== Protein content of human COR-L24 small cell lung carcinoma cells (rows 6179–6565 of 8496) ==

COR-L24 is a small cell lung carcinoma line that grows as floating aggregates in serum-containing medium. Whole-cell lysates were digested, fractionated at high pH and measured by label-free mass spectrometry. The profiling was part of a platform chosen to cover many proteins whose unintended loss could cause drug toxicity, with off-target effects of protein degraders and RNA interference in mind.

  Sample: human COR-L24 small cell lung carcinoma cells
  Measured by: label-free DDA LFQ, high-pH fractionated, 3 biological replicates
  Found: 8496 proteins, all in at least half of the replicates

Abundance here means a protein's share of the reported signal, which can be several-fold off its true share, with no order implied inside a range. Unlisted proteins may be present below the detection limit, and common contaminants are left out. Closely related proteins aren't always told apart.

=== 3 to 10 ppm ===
  ABCB8 (Mitochondrial potassium channel ATP-binding subunit)
  ACTC1/ACTG2/ACTA2 (Actin, alpha cardiac muscle 1)
  ACY1 (Aminoacylase-1)
  ADAP1 (Arf-GAP with dual PH domain-containing protein 1)
  AHDC1 (Transcription factor Gibbin)
  AIG1 (Androgen-induced gene 1 protein)
  ALG13 (UDP-N-acetylglucosamine transferase subunit ALG13)
  ALKBH7 (Alpha-ketoglutarate-dependent dioxygenase alkB homolog 7, mitochondrial)
  ANAPC16 (Anaphase-promoting complex subunit 16)
  ANKRD16 (Ankyrin repeat domain-containing protein 16)
  ANKS6 (Ankyrin repeat and SAM domain-containing protein 6)
  AP1S2 (AP-1 complex subunit sigma-2)
  AP3S2 (AP-3 complex subunit sigma-2)
  AP4B1 (AP-4 complex subunit beta-1)
  AP4S1 (AP-4 complex subunit sigma-1)
  ARHGAP45 (Rho GTPase-activating protein 45)
  ARHGEF25 (Rho guanine nucleotide exchange factor 25)
  ARL13B (ADP-ribosylation factor-like protein 13B)
  ARL6IP1 (ADP-ribosylation factor-like protein 6-interacting protein 1)
  ARL6IP6 (ADP-ribosylation factor-like protein 6-interacting protein 6)
  ATCAY (Caytaxin)
  ATF6B (Cyclic AMP-dependent transcription factor ATF-6 beta)
  ATN1 (Atrophin-1)
  ATP13A2 (Polyamine-transporting ATPase 13A2)
  ATP8A2 (Phospholipid-transporting ATPase IB)
  B4GALT1 (Beta-1,4-galactosyltransferase 1)
  BBS9 (Protein PTHB1)
  BCL7A (B-cell CLL/lymphoma 7 protein family member A)
  BLOC1S5 (Biogenesis of lysosome-related organelles complex 1 subunit 5)
  BRF1 (Transcription factor IIIB 90 kDa subunit)
  C11orf52 (Uncharacterized protein C11orf52)
  C19orf25 (UPF0449 protein C19orf25)
  C1orf43 (Protein C1orf43)
  CADM2 (Cell adhesion molecule 2)
  CASP8AP2 (CASP8-associated protein 2)
  CCDC127 (Coiled-coil domain-containing protein 127)
  CCDC59 (Thyroid transcription factor 1-associated protein 26)
  CCDC77 (Coiled-coil domain-containing protein 77)
  CDC45 (Cell division control protein 45 homolog)
  CDC7 (Cell division cycle 7-related protein kinase)
  CDK18 (Cyclin-dependent kinase 18)
  CDK19 (Cyclin-dependent kinase 19)
  CDT1 (DNA replication factor Cdt1)
  CEBPB (CCAAT/enhancer-binding protein beta)
  CELSR1 (Cadherin EGF LAG seven-pass G-type receptor 1)
  CENPI (Centromere protein I)
  CENPU (Centromere protein U)
  CEP128 (Centrosomal protein of 128 kDa)
  CEP135 (Centrosomal protein of 135 kDa)
  CEP78 (Centrosomal protein of 78 kDa)
  CHST11 (Carbohydrate sulfotransferase 11)
  CLIP3 (CAP-Gly domain-containing linker protein 3)
  CLK1 (Dual specificity protein kinase CLK1)
  CLK2 (Dual specificity protein kinase CLK2)
  CLN6 (Ceroid-lipofuscinosis neuronal protein 6)
  CNKSR2 (Connector enhancer of kinase suppressor of ras 2)
  COMMD10 (COMM domain-containing protein 10)
  COX17 (Cytochrome c oxidase copper chaperone)
  COX20 (Cytochrome c oxidase assembly protein COX20, mitochondrial)
  CRADD (Death domain-containing protein CRADD)
  CSNK1G2 (Casein kinase I isoform gamma-2)
  CTDNEP1 (CTD nuclear envelope phosphatase 1)
  CUL9 (Cullin-9)
  CYP1B1 (Cytochrome P450 1B1)
  DCAF16 (DDB1- and CUL4-associated factor 16)
  DCAF8 (DDB1- and CUL4-associated factor 8)
  DCLK2 (Serine/threonine-protein kinase DCLK2)
  DCP1B (mRNA-decapping enzyme 1B)
  DDX31 (ATP-dependent DNA helicase DDX31)
  DENND1B (DENN domain-containing protein 1B)
  DESI2 (Deubiquitinase DESI2)
  DGUOK (Deoxyguanosine kinase, mitochondrial)
  DIAPH2 (Protein diaphanous homolog 2)
  DNER (Delta and Notch-like epidermal growth factor-related receptor)
  DPH1 (2-(3-amino-3-carboxypropyl)histidine synthase subunit 1)
  DROSHA (Ribonuclease 3)
  DUSP11 (RNA/RNP complex-1-interacting phosphatase)
  DXO (Decapping and exoribonuclease protein)
  EBAG9 (Receptor-binding cancer antigen expressed on SiSo cells)
  ELOVL1 (Very long chain fatty acid elongase 1)
  ENDOG (Endonuclease G, mitochondrial)
  EPC1 (Enhancer of polycomb homolog 1)
  EPC2 (Enhancer of polycomb homolog 2)
  EPHB2 (Ephrin type-B receptor 2)
  ERCC1 (DNA excision repair protein ERCC-1)
  ERCC6 (DNA excision repair protein ERCC-6)
  ERI1 (3'-5' exoribonuclease 1)
  ESPN (Espin)
  EXT1 (Exostosin-1)
  FAM118B (Protein FAM118B)
  FAM210B (Protein FAM210B, mitochondrial)
  FARS2 (Phenylalanine--tRNA ligase, mitochondrial)
  FBH1 (F-box DNA helicase 1)
  FBXW11 (F-box/WD repeat-containing protein 11)
  FKRP (Ribitol 5-phosphate transferase FKRP)
  FLCN (Folliculin)
  FLRT2 (Leucine-rich repeat transmembrane protein FLRT2)
  FMN2 (Formin-2)
  FNDC3B (Fibronectin type III domain-containing protein 3B)
  FOXRED2 (FAD-dependent oxidoreductase domain-containing protein 2)
  FXN (Frataxin, mitochondrial)
  FZD8 (Frizzled-8)
  GALNT18 (Polypeptide N-acetylgalactosaminyltransferase 18)
  GALT (Galactose-1-phosphate uridylyltransferase)
  GDPGP1 (GDP-D-glucose phosphorylase 1)
  GGA2 (ADP-ribosylation factor-binding protein GGA2)
  GINS1 (DNA replication complex GINS protein PSF1)
  GKAP1 (G kinase-anchoring protein 1)
  GLUL (Glutamine synthetase)
  GM2A (Ganglioside GM2 activator)
  GMEB1 (Glucocorticoid modulatory element-binding protein 1)
  GOLM1 (Golgi membrane protein 1)
  GPRIN3 (G protein-regulated inducer of neurite outgrowth 3)
  GPS2 (G protein pathway suppressor 2)
  GRID2IP (Delphilin)
  GTF2H3 (General transcription factor IIH subunit 3)
  GTPBP8 (GTP-binding protein 8)
  GYG1 (Glycogenin-1)
  HAUS2 (HAUS augmin-like complex subunit 2)
  HCFC2 (Host cell factor 2)
  HCN4 (Potassium/sodium hyperpolarization-activated cyclic nucleotide-gated channel 4)
  HEATR5A (HEAT repeat-containing protein 5A)
  HIGD1A (HIG1 domain family member 1A, mitochondrial)
  HLA-E (HLA class I histocompatibility antigen, alpha chain E)
  HS6ST1 (Heparan-sulfate 6-O-sulfotransferase 1)
  IFT140 (Intraflagellar transport protein 140 homolog)
  IFT43 (Intraflagellar transport protein 43 homolog)
  ING1 (Inhibitor of growth protein 1)
  INIP (SOSS complex subunit C)
  INO80D (INO80 complex subunit D)
  JAGN1 (Protein jagunal homolog 1)
  KANK2 (KN motif and ankyrin repeat domain-containing protein 2)
  KAT14 (Cysteine-rich protein 2-binding protein)
  KATNB1 (Katanin p80 WD40 repeat-containing subunit B1)
  KCNB2 (Potassium voltage-gated channel subfamily B member 2)
  KCNMB2 (Calcium-activated potassium channel subunit beta-2)
  KCT2 (Keratinocyte-associated transmembrane protein 2)
  KCTD17 (BTB/POZ domain-containing protein KCTD17)
  KCTD18 (BTB/POZ domain-containing protein KCTD18)
  KCTD3 (BTB/POZ domain-containing protein KCTD3)
  KDM2B (Lysine-specific demethylase 2B)
  KHNYN (Protein KHNYN)
  KIAA1549 (UPF0606 protein KIAA1549)
  KLHDC3 (Kelch domain-containing protein 3)
  KPTN (KICSTOR complex protein kaptin)
  LAMA3 (Laminin subunit alpha-3)
  LAPTM4B (Lysosomal-associated transmembrane protein 4B)
  LAYN (Layilin)
  LCK (Tyrosine-protein kinase Lck)
  LIN54 (Protein lin-54 homolog)
  LLPH (Protein LLP homolog)
  LMF2 (Lipase maturation factor 2)
  LRP12 (Low-density lipoprotein receptor-related protein 12)
  LYSMD1 (LysM and putative peptidoglycan-binding domain-containing protein 1)
  MACIR (Macrophage immunometabolism regulator)
  MARF1 (Meiosis regulator and mRNA stability factor 1)
  MARS2 (Methionine--tRNA ligase, mitochondrial)
  MAX (Protein max)
  MCUR1 (Mitochondrial calcium uniporter regulator 1)
  MED10 (Mediator of RNA polymerase II transcription subunit 10)
  MFAP3 (Microfibril-associated glycoprotein 3)
  MFSD10 (Major facilitator superfamily domain-containing protein 10)
  MFSD14A (Hippocampus abundant transcript 1 protein)
  MGAT4B (Alpha-1,3-mannosyl-glycoprotein 4-beta-N-acetylglucosaminyltransferase B)
  Mgu (Uroporphyrinogen-III synthase)
  MIEN1 (Migration and invasion enhancer 1)
  MINDY2 (Ubiquitin carboxyl-terminal hydrolase MINDY-2)
  MLLT1 (Protein ENL)
  MLST8 (Target of rapamycin complex subunit LST8)
  MPHOSPH9 (M-phase phosphoprotein 9)
  MPP2 (MAGUK p55 subfamily member 2)
  MRFAP1 (MORF4 family-associated protein 1)
  MRPL42 (Large ribosomal subunit protein mL42)
  MRPS24 (Small ribosomal subunit protein uS3m)
  MRRF (Ribosome-recycling factor, mitochondrial)
  MSTO1 (Protein misato homolog 1)
  MT-ND1 (NADH-ubiquinone oxidoreductase chain 1)
  MTCL1 (Microtubule cross-linking factor 1)
  MTHFR (Methylenetetrahydrofolate reductase (NADPH))
  MTMR14 (Phosphatidylinositol-3,5-bisphosphate 3-phosphatase MTMR14)
  MTMR2 (Phosphatidylinositol-3,5-bisphosphate 3-phosphatase MTMR2)
  MTRES1 (Mitochondrial transcription rescue factor 1)
  MYRF (Myelin regulatory factor)
  N4BP1 (NEDD4-binding protein 1)
  NAA30 (N-alpha-acetyltransferase 30)
  NABP2 (SOSS complex subunit B1)
  NAF1 (H/ACA ribonucleoprotein complex non-core subunit NAF1)
  NAGA (Alpha-N-acetylgalactosaminidase)
  NDUFA3 (NADH dehydrogenase [ubiquinone] 1 alpha subcomplex subunit 3)
  NDUFB1 (NADH dehydrogenase [ubiquinone] 1 beta subcomplex subunit 1)
  NEFH (Neurofilament heavy polypeptide)
  NEU3 (Sialidase-3)
  NEUROD1 (Neurogenic differentiation factor 1)
  NHLRC3 (NHL repeat-containing protein 3)
  NME3 (Nucleoside diphosphate kinase 3)
  NME4 (Nucleoside diphosphate kinase, mitochondrial)
  NMNAT2 (Nicotinamide/nicotinic acid mononucleotide adenylyltransferase 2)
  NOA1 (Nitric oxide-associated protein 1)
  NOS1 (Nitric oxide synthase 1)
  NOVA2 (RNA-binding protein Nova-2)
  NPDC1 (Neural proliferation differentiation and control protein 1)
  NSRP1 (Nuclear speckle splicing regulatory protein 1)
  NUBP1 (Cytosolic Fe-S cluster assembly factor NUBP1)
  NXT1 (NTF2-related export protein 1)
  OGFRL1 (Opioid growth factor receptor-like protein 1)
  P4HTM (Transmembrane prolyl 4-hydroxylase)
  PBX2 (Pre-B-cell leukemia transcription factor 2)
  PCDHA10 (Protocadherin alpha-10)
  PCDHA2 (Protocadherin alpha-2)
  PCDHGA5 (Protocadherin gamma-A5)
  PCLAF (PCNA-associated factor)
  PDCD2 (Programmed cell death protein 2)
  PDGFC (Platelet-derived growth factor C)
  PDZD11 (PDZ domain-containing protein 11)
  PEX13 (Peroxisomal membrane protein PEX13)
  PGS1 (CDP-diacylglycerol--glycerol-3-phosphate 3-phosphatidyltransferase, mitochondrial)
  PHF1 (PHD finger protein 1)
  PHF21A (PHD finger protein 21A)
  PIEZO2 (Piezo-type mechanosensitive ion channel component 2)
  PIK3R1 (Phosphatidylinositol 3-kinase regulatory subunit alpha)
  PINX1 (PIN2/TERF1-interacting telomerase inhibitor 1)
  PITPNM1 (Membrane-associated phosphatidylinositol transfer protein 1)
  PLCG2 (1-phosphatidylinositol 4,5-bisphosphate phosphodiesterase gamma-2)
  PLEKHF1 (Pleckstrin homology domain-containing family F member 1)
  PLPP6 (Polyisoprenoid diphosphate/phosphate phosphohydrolase PLPP6)
  PMAIP1 (Phorbol-12-myristate-13-acetate-induced protein 1)
  PNMA2 (Paraneoplastic antigen Ma2)
  POLG2 (DNA polymerase subunit gamma-2)
  PPFIA2 (Liprin-alpha-2)
  PPFIBP1 (Liprin-beta-1)
  PPIP5K1 (Inositol hexakisphosphate and diphosphoinositol-pentakisphosphate kinase 1)
  PRAG1 (Inactive tyrosine-protein kinase PRAG1)
  PRKAB2 (5'-AMP-activated protein kinase subunit beta-2)
  PRLR (Prolactin receptor)
  PRPF40B (Pre-mRNA-processing factor 40 homolog B)
  PRR11 (Proline-rich protein 11)
  PSMB10 (Proteasome subunit beta type-10)
  PSRC1 (Proline/serine-rich coiled-coil protein 1)
  PTRH1 (Peptidyl-tRNA hydrolase)
  PXMP2 (Peroxisomal membrane protein 2)
  R3HCC1 (R3H and coiled-coil domain-containing protein 1)
  R3HDM2 (R3H domain-containing protein 2)
  RAB13 (Ras-related protein Rab-13)
  RAB3IL1 (Guanine nucleotide exchange factor for Rab-3A)
  RAB9B (Ras-related protein Rab-9B)
  RAC3 (Ras-related C3 botulinum toxin substrate 3)
  RAD54B (DNA repair and recombination protein RAD54B)
  RAD9A (Cell cycle checkpoint control protein RAD9A)
  RASSF7 (Ras association domain-containing protein 7)
  RD3 (Protein RD3)
  RECQL5 (ATP-dependent DNA helicase Q5)
  RILPL1 (RILP-like protein 1)
  RMND1 (Required for meiotic nuclear division protein 1 homolog)
  RNF157 (E3 ubiquitin ligase RNF157)
  RNF168 (E3 ubiquitin-protein ligase RNF168)
  RNF181 (E3 ubiquitin-protein ligase RNF181)
  RNF24 (RING finger protein 24)
  RNF25 (E3 ubiquitin-protein ligase RNF25)
  RPP14 (Ribonuclease P protein subunit p14)
  RPP25 (Ribonuclease P protein subunit p25)
  RPS6KB1 (Ribosomal protein S6 kinase beta-1)
  RPUSD3 (Mitochondrial mRNA pseudouridine synthase RPUSD3)
  RRN3 (RNA polymerase I-specific transcription initiation factor RRN3)
  RRP15 (RRP15-like protein)
  RSPRY1 (RING finger and SPRY domain-containing protein 1)
  RTN4R (Reticulon-4 receptor)
  RUFY3 (Protein RUFY3)
  RUNDC3A (RUN domain-containing protein 3A)
  RXYLT1 (Ribitol-5-phosphate xylosyltransferase 1)
  SACS (Sacsin)
  SCARB1 (Scavenger receptor class B member 1)
  SCPEP1 (Retinoid-inducible serine carboxypeptidase)
  SDHC (Succinate dehydrogenase cytochrome b560 subunit, mitochondrial)
  SELENOH (Selenoprotein H)
  SELENOS (Selenoprotein S)
  SEMA4D (Semaphorin-4D)
  SENP1 (Sentrin-specific protease 1)
  SENP6 (Sentrin-specific protease 6)
  SESTD1 (SEC14 domain and spectrin repeat-containing protein 1)
  SETD1A (Histone-lysine N-methyltransferase SETD1A)
  SGMS1 (Phosphatidylcholine:ceramide cholinephosphotransferase 1)
  SHARPIN (Sharpin)
  SIDT2 (SID1 transmembrane family member 2)
  SKI (Ski oncogene)
  SLC12A4 (Solute carrier family 12 member 4)
  SLC14A1 (Urea transporter 1)
  SLC15A4 (Solute carrier family 15 member 4)
  SLC16A3 (Monocarboxylate transporter 4)
  SLC25A29 (Mitochondrial basic amino acids transporter)
  SLC25A32 (Solute carrier family 25 member 32)
  SLC26A11 (Sodium-independent sulfate anion transporter)
  SLC27A1 (Long-chain fatty acid transport protein 1)
  SLC30A9 (Proton-coupled zinc antiporter SLC30A9, mitochondrial)
  SLC35A2 (UDP-galactose translocator)
  SLC35A3 (UDP-N-acetylglucosamine transporter)
  SLC39A10 (Zinc transporter ZIP10)
  SLC9A7 (Sodium/hydrogen exchanger 7)
  SLMAP (Sarcolemmal membrane-associated protein)
  SMUG1 (Single-strand selective monofunctional uracil DNA glycosylase)
  SMURF1 (E3 ubiquitin-protein ligase SMURF1)
  SNAP91 (Clathrin coat assembly protein AP180)
  SNX19 (Sorting nexin-19)
  SORCS2 (VPS10 domain-containing receptor SorCS2)
  SPRYD7 (SPRY domain-containing protein 7)
  SPTY2D1 (Protein SPT2 homolog)
  SRFBP1 (Serum response factor-binding protein 1)
  SRSF12 (Serine/arginine-rich splicing factor 12)
  SSC4D (Scavenger receptor cysteine-rich domain-containing group B protein)
  ST7 (Suppressor of tumorigenicity 7 protein)
  STK33 (Serine/threonine-protein kinase 33)
  STK38L (Serine/threonine-protein kinase 38-like)
  STXBP5 (Syntaxin-binding protein 5)
  SUFU (Suppressor of fused homolog)
  SUOX (Sulfite oxidase, mitochondrial)
  SURF1 (Surfeit locus protein 1)
  SUSD6 (Sushi domain-containing protein 6)
  SYNPO (Synaptopodin)
  SYTL3 (Synaptotagmin-like protein 3)
  SYVN1 (E3 ubiquitin-protein ligase synoviolin)
  SZT2 (KICSTOR complex protein SZT2)
  TAB2 (TGF-beta-activated kinase 1 and MAP3K7-binding protein 2)
  TAF3 (Transcription initiation factor TFIID subunit 3)
  TAP1 (Antigen peptide transporter 1)
  TBC1D10A (TBC1 domain family member 10A)
  TBC1D5 (TBC1 domain family member 5)
  TCEA2 (Transcription elongation factor A protein 2)
  TEX30 (Testis-expressed protein 30)
  THEMIS2 (Protein THEMIS2)
  TLE1/TLE4 (Transducin-like enhancer protein 1)
  TMEM128 (Transmembrane protein 128)
  TMEM179B (Transmembrane protein 179B)
  TMEM181 (Transmembrane protein 181)
  TMEM184C (Transmembrane protein 184C)
  TMEM245 (Transmembrane protein 245)
  TMEM35B (Transmembrane protein 35B)
  TMEM38B (Trimeric intracellular cation channel type B)
  TMEM65 (Transmembrane protein 65)
  TMEM74B (Transmembrane protein 74B)
  TMEM98 (Transmembrane protein 98)
  TOP3B (DNA topoisomerase 3-beta-1)
  TOR2A (Torsin-2A)
  TRAM1 (Translocating chain-associated membrane protein 1)
  TRAPPC2L (Trafficking protein particle complex subunit 2-like protein)
  TRMT61B (tRNA (adenine(58)-N(1))-methyltransferase, mitochondrial)
  TRUB2 (Pseudouridylate synthase TRUB2, mitochondrial)
  TSC1 (Hamartin)
  TTC33 (Tetratricopeptide repeat protein 33)
  TTC38 (Tetratricopeptide repeat protein 38)
  TTYH2 (Protein tweety homolog 2)
  TUBA1C (Tubulin alpha-1C chain)
  TXNL4A (Thioredoxin-like protein 4A)
  TYW5 (tRNA wybutosine-synthesizing protein 5)
  UBE2J1 (Ubiquitin-conjugating enzyme E2 J1)
  UBE2R2 (Ubiquitin-conjugating enzyme E2 R2)
  UBN1 (Ubinuclein-1)
  UBR2 (E3 ubiquitin-protein ligase UBR2)
  UNCX (Homeobox protein unc-4 homolog)
  USP38 (Ubiquitin carboxyl-terminal hydrolase 38)
  USP4 (Ubiquitin carboxyl-terminal hydrolase 4)
  USP42 (Ubiquitin carboxyl-terminal hydrolase 42)
  USP46 (Ubiquitin carboxyl-terminal hydrolase 46)
  UVRAG (UV radiation resistance-associated gene protein)
  VPS54 (Vacuolar protein sorting-associated protein 54)
  WDR19 (WD repeat-containing protein 19)
  WDR53 (WD repeat-containing protein 53)
  WWP2 (NEDD4-like E3 ubiquitin-protein ligase WWP2)
  XKR7 (XK-related protein 7)
  XPO6 (Exportin-6)
  YIPF1 (Protein YIPF1)
  YIPF5 (Protein YIPF5)
  ZBED5 (Zinc finger BED domain-containing protein 5)
  ZBTB18 (Zinc finger and BTB domain-containing protein 18)
  ZBTB21 (Zinc finger and BTB domain-containing protein 21)
  ZBTB7A (Zinc finger and BTB domain-containing protein 7A)
  ZC3H7B (Zinc finger CCCH domain-containing protein 7B)
  ZCCHC17 (Zinc finger CCHC domain-containing protein 17)
  ZDHHC12 (Palmitoyltransferase ZDHHC12)
  ZDHHC3 (Palmitoyltransferase ZDHHC3)
  ZFHX2 (Zinc finger homeobox protein 2)
  ZMAT2 (Zinc finger matrin-type protein 2)
  ZNF131 (Zinc finger protein 131)
  ZNF143 (Zinc finger protein 143)
  ZNF217 (Zinc finger protein 217)
  ZNF219 (Zinc finger protein 219)
  ZNF22 (Zinc finger protein 22)
  ZNF592 (Zinc finger protein 592)
  ZXDC (Zinc finger protein ZXDC)